== Arabidopsis thaliana PHT1-4 – Inorganic phosphate transporter 1-4 ==

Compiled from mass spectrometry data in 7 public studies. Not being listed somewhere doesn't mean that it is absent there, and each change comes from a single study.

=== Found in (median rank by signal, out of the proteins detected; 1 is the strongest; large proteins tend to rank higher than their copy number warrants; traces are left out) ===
* cultured cells	no. 160 of 3100 (2 studies, 86 to 240)
* root	no. 3000 of 7300 (2 studies, 2600 to 3300)
* cell suspension culture	no. 2500 of 4800 (1 study)

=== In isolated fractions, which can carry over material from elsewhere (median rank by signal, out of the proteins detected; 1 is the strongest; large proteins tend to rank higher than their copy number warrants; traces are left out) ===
* root, plasma membrane	no. 520 of 4800 (1 study)

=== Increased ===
* light-grown vs dark-grown [Arabidopsis thaliana cell suspension cultures]: 3.8× (n=4)

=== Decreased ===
* phosphate vs phosphate-starved [Arabidopsis thaliana suspension cell cultures]: 10× (n=4)
* phosphite vs phosphate-starved [Arabidopsis thaliana suspension cell cultures]: 1.8× (n=4)
* phosphate vs phosphite [Arabidopsis thaliana suspension cell cultures]: 5.7× (n=4)
* 48 h phosphate resupply vs continued phosphate starvation [roots of Arabidopsis thaliana seedlings]: 4.9× (n=4)
* lon1-1 mutant vs wild type Col-0 [8-day-old dark-grown seedlings of Arabidopsis thaliana]: 1.8× (n=3)
* 48 h phosphate resupply vs continued phosphate starvation [shoots of Arabidopsis thaliana seedlings]: 7.1× (n=4)

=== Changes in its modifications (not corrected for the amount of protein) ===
* S524 phosphorylation (Q96303): phosphate vs phosphate-starved [Arabidopsis thaliana suspension cell cultures]: 40× lower (n=4)
* S524 phosphorylation (Q96303): phosphate vs phosphite [Arabidopsis thaliana suspension cell cultures]: 27× lower (n=3)